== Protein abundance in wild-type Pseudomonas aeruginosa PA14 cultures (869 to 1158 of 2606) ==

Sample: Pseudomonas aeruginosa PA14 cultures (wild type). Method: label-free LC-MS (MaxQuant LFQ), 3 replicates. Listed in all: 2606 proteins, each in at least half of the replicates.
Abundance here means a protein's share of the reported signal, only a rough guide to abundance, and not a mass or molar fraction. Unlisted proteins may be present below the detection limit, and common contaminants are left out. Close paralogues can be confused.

PA14_05360 | 0.026%
kynB (Kynurenine formamidase) [Q02LM8] | 0.026%
pyrR (Bifunctional protein PyrR) [Q02U09] | 0.026%
PA14_52180 | 0.026%
PA14_15600 (Bacteriophage T5 Orf172 DNA-binding domain-containing protein) | 0.026%
PA14_58300 (Putative DNA-binding response regulator) | 0.026%
PA14_14230 (Putative periplasmic transport protein) | 0.026%
PA14_31510 (Putative short-chain dehydrogenase) | 0.026%
PA14_63990 | 0.026%
PA14_66260 | 0.026%
PA14_51000 | 0.026%
ihfA (Integration host factor subunit alpha) [Q02NN5] | 0.026%
PA14_11890 (Oxidoreductase) | 0.026%
PA14_18160 (Zinc-type alcohol dehydrogenase-like protein) | 0.026%
PA14_60070 (ATP-dependent endonuclease) | 0.026%
PA14_28400 | 0.026%
PA14_17580 (Xylulose 5-phosphate/Fructose 6-phosphate phosphoketolase N-terminal domain-containing protein) | 0.026%
PA14_52370 (Bacterial virulence domain-containing protein) | 0.026%
PA14_13350 (Immunity protein 52 domain-containing protein) | 0.026%
PA14_57480 (Putative lipoprotein) | 0.026%
PA14_00250 | 0.026%
dppA1 (Di/tripeptide-binding protein 1) [A0A0H2ZGV2] | 0.026%
PA14_09600 | 0.026%
PA14_38080 (Putative cysteine proteases) | 0.026%
PA14_18250 | 0.026%
PA14_52990 | 0.026%
PA14_54350 | 0.026%
nadA (Quinolinate synthase) [Q02IG9] | 0.026%
PA14_14990 | 0.026%
PA14_13950 (Uncharacterized protein) | 0.026%
ligA (DNA ligase) [Q02K12] | 0.026%
PA14_05690 | 0.025%
PA14_68060 (Putative amino acid ABC transporter, ATP-binding protein) | 0.025%
hscA (Chaperone protein HscA homolog) [Q02RW4] | 0.025%
minE (Cell division topological specificity factor) [Q02Q76] | 0.025%
PA14_70050 (DUF1318 domain-containing protein) | 0.025%
PA14_04710 (Lipoprotein) | 0.025%
PA14_52210 | 0.025%
PA14_01980 (Putative transcriptional regulator, LysR family) | 0.025%
PA14_23280 | 0.025%
msrA (Peptide methionine sulfoxide reductase MsrA) [Q02EZ9] | 0.025%
PA14_69130 | 0.025%
PA14_72690 (Putative glutamine synthetase) | 0.025%
PA14_58410 (Putative outer membrane porin) | 0.025%
PA14_24300 (DUF1329 domain-containing protein) | 0.025%
PA14_56080 | 0.025%
PA14_03880 | 0.025%
PA14_31540 | 0.025%
ilvD (Dihydroxy-acid dehydratase) [Q02U62] | 0.025%
PA14_42670 (Putative membrane protein) | 0.025%
PA14_09210 | 0.025%
coq7 (3-demethoxyubiquinol 3-hydroxylase) [Q02TB1] | 0.025%
PA14_37745 (Probable carbamoyl transferase) | 0.024%
PA14_07910 | 0.024%
mnmG (tRNA uridine 5-carboxymethylaminomethyl modification enzyme MnmG) [Q02DE3] | 0.024%
htpX (Protease HtpX) [Q02NZ3] | 0.024%
PA14_54420 | 0.024%
sstT (Serine/threonine transporter SstT) [Q02LI9] | 0.024%
PA14_49840 | 0.024%
mnmA (tRNA-specific 2-thiouridylase MnmA) [Q02NB8] | 0.024%
PA14_23680 | 0.024%
PA14_34840 (Putative non-ribosomal peptide synthetase) | 0.024%
PA14_58375 (Probable metallopeptidase) | 0.024%
PA14_26780 (DUF2897 family protein) | 0.024%
PA14_15960 | 0.024%
PA14_61040 | 0.024%
PA14_03163 (Antitoxin SocA-like Panacea domain-containing protein) | 0.024%
PA14_43040 (Type VI secretion system contractile sheath small subunit) | 0.024%
rnfG (Ion-translocating oxidoreductase complex subunit G) [Q02QY2] | 0.024%
PA14_01010 (Type VI secretion system contractile sheath small subunit) | 0.024%
PA14_65720 (Putative lipoprotein) | 0.024%
PA14_56700 (Chromosome segregation ATPase) | 0.024%
PA14_66160 (Putative glycosyl transferase) | 0.024%
PA14_44840 (2-oxo-4-hydroxy-4-carboxy-5-ureidoimidazoline decarboxylase) | 0.024%
PA14_46070 | 0.024%
mtnB (Methylthioribulose-1-phosphate dehydratase) [Q02KH3] | 0.024%
PA14_36630 | 0.024%
rlmN (Dual-specificity RNA methyltransferase RlmN) [Q02RW0] | 0.024%
PA14_05540 | 0.023%
PA14_66840 | 0.023%
PA14_68870 | 0.023%
PA14_57900 (3-deoxy-D-manno-octulosonate 8-phosphate phosphatase KdsC) | 0.023%
PA14_62390 (Putative metal-binding protein) | 0.023%
PA14_14700 | 0.023%
PA14_06420 | 0.023%
PA14_57320 | 0.023%
rbfA (Ribosome-binding factor A) [Q02FS9] | 0.023%
PA14_17690 (Putative glutamate synthase, large subunit) | 0.023%
PA14_40890 (Putative short-chain dehydrogenase) | 0.023%
PA14_57040 (Heme iron utilization protein) | 0.023%
prfA (Peptide chain release factor 1) [Q02G09] | 0.023%
PA14_04890 (Putative zinc protease) | 0.023%
PA14_18120 | 0.023%
PA14_14020 (Putative ornithine cyclodeaminase) | 0.023%
PA14_67110 | 0.023%
PA14_24900 | 0.023%
PA14_37610 | 0.023%
PA14_53070 | 0.023%
PA14_21890 | 0.023%
PA14_11140 (Putative nonribosomal peptide synthetase) | 0.023%
PA14_57920 | 0.023%
PA14_20980 (Putative short chain dehydrogenas) | 0.023%
PA14_27370 | 0.023%
PA14_51840 (Probable cold-shock protein) | 0.023%
PA14_32420 (Putative Zn-dependent oxidoreductase) | 0.023%
PA14_44490 | 0.023%
PA14_63605 | 0.023%
PA14_16070 | 0.023%
PA14_23240 (Putative hydrolase) | 0.023%
speD (S-adenosylmethionine decarboxylase proenzyme) [Q02TB2] | 0.023%
dppD (Di/tripeptide transport ATP-binding protein DppD) [A0A0H2ZGN6] | 0.023%
PA14_61460 | 0.022%
PA14_57390 | 0.022%
pyrB (Aspartate carbamoyltransferase catalytic subunit) [Q02U10] | 0.022%
PA14_53200 (DUF2059 domain-containing protein) | 0.022%
hslV (ATP-dependent protease subunit HslV) [Q02EW4] | 0.022%
PA14_67500 | 0.022%
PA14_04090 | 0.022%
PA14_42440 | 0.022%
PA14_30100 (JmjC domain-containing protein) | 0.022%
nadK (NAD kinase) [Q02PQ1] | 0.022%
PA14_57520 | 0.022%
PA14_60830 | 0.022%
lasB (Elastase) [Q02RJ6] | 0.022%
PA14_66630 | 0.022%
dppF (Di/tripeptide transport ATP-binding protein DppF) [A0A0H2ZH52] | 0.022%
PA14_44080 (START domain-containing protein) | 0.022%
PA14_57950 (Ribosome hibernation promoting factor) | 0.022%
mtnA (Methylthioribose-1-phosphate isomerase) [Q02PX5] | 0.022%
dxr (1-deoxy-D-xylulose 5-phosphate reductoisomerase) [Q02RC2] | 0.022%
ihfB (Integration host factor subunit beta) [Q02PW7] | 0.022%
PA14_03930 | 0.022%
PA14_58630 | 0.022%
gluQ (Glutamyl-Q tRNA(Asp) synthetase) [Q02FU9] | 0.022%
argA (Amino-acid acetyltransferase) [Q02EG0] | 0.022%
PA14_02260 | 0.021%
PA14_09820 (Putative acetolactate synthase large subunit) | 0.021%
dtd (D-aminoacyl-tRNA deacylase) [Q02ET8] | 0.021%
PA14_68070 (Putative ABC transporter, periplasmic amino acid-binding protein) | 0.021%
PA14_47550 (Glutathione peroxidase) | 0.021%
PA14_44780 (Putative transcriptional regulator) | 0.021%
PA14_49870 | 0.021%
hemF (Oxygen-dependent coproporphyrinogen-III oxidase) [Q02V57] | 0.021%
PA14_06720 | 0.021%
PA14_59840 (Uncharacterized protein) | 0.021%
PA14_40670 | 0.021%
hmgA (Homogentisate 1,2-dioxygenase) [Q02LF6] | 0.021%
PA14_64080 | 0.021%
PA14_45840 (YecA family protein) | 0.021%
PA14_09700 | 0.021%
PA14_50840 | 0.021%
PA14_49280 (Probable transglycolase) | 0.021%
PA14_22470 (Putative transcriptional regulator, LysR family) | 0.021%
PA14_53980 (2-methylaconitate cis-trans isomerase PrpF) | 0.021%
PA14_16180 (Flotillin family protein) | 0.021%
PA14_33160 (Uncharacterized protein PA14_33160) [Q02MN4] | 0.021%
metXS (Homoserine O-succinyltransferase) [Q02U23] | 0.021%
PA14_49030 (AAA domain-containing protein) | 0.021%
PA14_30400 | 0.021%
PA14_38550 | 0.021%
PA14_23790 | 0.021%
PA14_21710 (Putative acetyltransferase) | 0.021%
PA14_45970 (Putative cation-transporting P-type ATPase) | 0.021%
PA14_23620 | 0.021%
PA14_52140 | 0.021%
PA14_71570 (Putative glucose-6-phosphate 1-epimerase) | 0.021%
recR (Recombination protein RecR) [Q02K17] | 0.021%
PA14_23210 (N-acetylmuramic acid 6-phosphate phosphatase) | 0.021%
PA14_17570 (Putative metallo-beta-lactamase superfamily protein) | 0.021%
PA14_52060 (Dehydrogenase) | 0.021%
lpxD (UDP-3-O-acylglucosamine N-acyltransferase) [Q02RB8] | 0.021%
PA14_11845 | 0.02%
PA14_00170 | 0.02%
PA14_09550 (Putative 3-carboxymuconate cyclase) | 0.02%
PA14_07780 (N-acetylmuramate/N-acetylglucosamine kinase) | 0.02%
PA14_19630 | 0.02%
dcd (dCTP deaminase) [Q02QW9] | 0.02%
PA14_03830 | 0.02%
PA14_49900 (Probable outer membrane protein) | 0.02%
PA14_12410 | 0.02%
PA14_68810 (Putative adenylate cyclase) | 0.02%
PA14_35790 (Putative homospermidine synthase) | 0.02%
PA14_51530 | 0.02%
ppnP (Pyrimidine/purine nucleoside phosphorylase) [Q02K58] | 0.02%
PA14_05310 | 0.02%
PA14_68800 (Putative phosphate transport regulator) | 0.02%
PA14_25020 | 0.02%
hisB (Imidazoleglycerol-phosphate dehydratase) [Q02EM2] | 0.02%
rlmM (Ribosomal RNA large subunit methyltransferase M) [Q02K46] | 0.02%
PA14_60270 (Putative Glycine/D-amino acid oxidases) | 0.02%
PA14_15580 (site-specific DNA-methyltransferase (adenine-specific)) | 0.02%
PA14_25220 (Peptidoglycan-binding protein CsiV) | 0.02%
PA14_20760 | 0.02%
PA14_04900 | 0.02%
nuoH (NADH-quinone oxidoreductase subunit H) [Q02ND5] | 0.02%
PA14_06530 | 0.02%
PA14_30710 (Putative activator of osmoprotectant transporter) | 0.02%
PA14_67540 (Methyltransferase domain-containing protein) | 0.02%
PA14_68480 (Chorismate mutase) | 0.02%
PA14_73140 (Putative cyclopropan-fatty-acyl-phospholipid synthase) | 0.02%
PA14_12740 (DUF2076 domain-containing protein) | 0.02%
PA14_65010 (Cytokinin riboside 5'-monophosphate phosphoribohydrolase) | 0.02%
PA14_17600 (Putative secreted protein) | 0.02%
PA14_14170 (Putative glutathione S-transferase) | 0.02%
PA14_45960 | 0.02%
PA14_29760 (Putative chemotaxis transducer) | 0.02%
PA14_50270 | 0.02%
PA14_65430 | 0.02%
PA14_59970 (Uncharacterized protein) | 0.02%
PA14_72650 (Putative transcriptional regulator) | 0.02%
PA14_23970 | 0.019%
PA14_16840 (Putative lipoprotein) | 0.019%
PA14_34960 | 0.019%
PA14_64930 (Putative ADP-ribose pyrophosphatase) | 0.019%
PA14_23440 | 0.019%
PA14_16830 (DUF4197 domain-containing protein) | 0.019%
PA14_23110 | 0.019%
PA14_28820 (Tellurite resistance protein TerB) | 0.019%
PA14_21440 (Putative HIT family protein) | 0.019%
gpFI (Putative prophage major tail sheath protein) [Q02TE1] | 0.019%
PA14_31690 (Translocation and assembly module TamB C-terminal domain-containing protein) | 0.019%
PA14_09660 (Putative AMP-binding enzyme) | 0.019%
PA14_20960 (Putativ isomerase) | 0.019%
PA14_61360 (Putative acetyltransferase) | 0.019%
PA14_17030 | 0.019%
PA14_71450 (Lipoprotein) | 0.019%
PA14_60350 (Peptidyl-prolyl cis-trans isomerase) | 0.019%
PA14_71780 (Putative transcriptional regulator, RpiR family) | 0.019%
PA14_51910 (Lipoprotein) | 0.019%
PA14_44630 | 0.019%
ttcA (tRNA-cytidine(32) 2-sulfurtransferase) [Q02J28] | 0.019%
fabH (Beta-ketoacyl-[acyl-carrier-protein] synthase III) [Q02QG7] | 0.019%
PA14_15200 (Putative TRAP-type C4-dicarboxylate transport) | 0.019%
PA14_04410 | 0.019%
PA14_20700 (Putative glycosyltransferase) | 0.019%
PA14_69820 | 0.019%
amiE (Aliphatic amidase) [Q02QK0] | 0.019%
PA14_62650 (DUF748 domain-containing protein) | 0.019%
PA14_66120 (Spore protein YkvP/CgeB glycosyl transferase-like domain-containing protein) | 0.019%
PA14_66440 | 0.019%
PA14_09290 | 0.019%
PA14_15350 (Putative integrase) | 0.019%
PA14_65640 (Phytase-like domain-containing protein) | 0.019%
PA14_38430 | 0.019%
PA14_20860 (Putative Tfp pilus assembly protein FimV) | 0.019%
PA14_61450 (Cupin fold metalloprotein WbuC cupin domain-containing protein) | 0.019%
PA14_52760 | 0.019%
PA14_55810 (Putative two-component response regulator) | 0.019%
ackA (Acetate kinase) [Q02HZ4] | 0.018%
PA14_30110 | 0.018%
PA14_25400 | 0.018%
PA14_14710 (Putative Rrf2 family protein) | 0.018%
gshA (Glutamate--cysteine ligase) [Q02EG1] | 0.018%
PA14_00180 | 0.018%
PA14_28830 (ATP-binding protein) | 0.018%
PA14_53510 | 0.018%
PA14_58250 (Putative membrane protein) | 0.018%
PA14_49200 | 0.018%
PA14_55980 | 0.018%
PA14_60490 (Putative cytochrome c) | 0.018%
PA14_66000 (Putative oxidoreductase) | 0.018%
hisF (Imidazole glycerol phosphate synthase subunit HisF) [Q02EM6] | 0.018%
PA14_41130 (Putative binding protein component of ABC transporter) | 0.018%
PA14_27500 | 0.018%
PA14_63550 | 0.018%
PA14_41240 | 0.018%
cysG (Siroheme synthase) [Q02NA3] | 0.018%
PA14_15870 (Putative acetyltransferase) | 0.018%
lasA (Protease LasA) [Q02L18] | 0.018%
PA14_01940 (Putative RND efflux membrane fusion protein) | 0.018%
PA14_60410 (CreA protein) | 0.018%
PA14_43290 (Putative lipoprotein) | 0.018%
PA14_12160 (Putative murein transglycosylase) | 0.018%
PA14_20720 | 0.018%
PA14_13170 (P-type Cu(2+) transporter) | 0.018%
PA14_13260 | 0.018%
lpxA (Acyl-[acyl-carrier-protein]--UDP-N-acetylglucosamine O-acyltransferase) [Q02RB6] | 0.018%
PA14_43280 | 0.018%
PA14_50560 | 0.018%
PA14_65520 (Molecular chaperone) | 0.018%
PA14_27560 (Putative ATPase) | 0.018%
PA14_06030 (Putative 1-acyl-sn-glycerol-3-phosphate acyltransferase) | 0.018%
PA14_31500 (Putative acyl-coenzyme A synthetases/AMP-(Fatty) acid ligases) | 0.018%
PA14_67920 | 0.018%
PA14_66230 | 0.018%
PA14_63310 | 0.018%
PA14_53500 (OmpA-like domain-containing protein) | 0.018%
PA14_07550 (GatB/YqeY domain-containing protein) | 0.018%
PA14_05460 | 0.018%
PA14_05410 | 0.017%